Small molecules in an ethanol extract of a prepared greens-with-beets dish

A prepared dish of leafy greens with beets was extracted in ethanol and profiled by reversed-phase liquid chromatography with tandem mass spectrometry in positive ion mode. Compounds were named by matching fragment spectra to reference libraries, so only a small, uneven subset of the food's chemistry is captured.

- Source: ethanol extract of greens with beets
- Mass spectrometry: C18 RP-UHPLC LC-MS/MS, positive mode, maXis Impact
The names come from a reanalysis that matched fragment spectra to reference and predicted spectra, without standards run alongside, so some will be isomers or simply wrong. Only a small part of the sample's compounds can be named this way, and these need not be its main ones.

- Feruloyltyramine
- N-Feruloyl-3-methoxytyramine
- Sinapine
- Tryptophan
- Tyrosine

Hydroxycinnamic acid amides such as feruloyltyramine and N-feruloyl-3-methoxytyramine are widespread plant defence metabolites. Sinapine, a choline ester of sinapic acid, is typical of mustard-family plants and may come from brassica greens in the dish.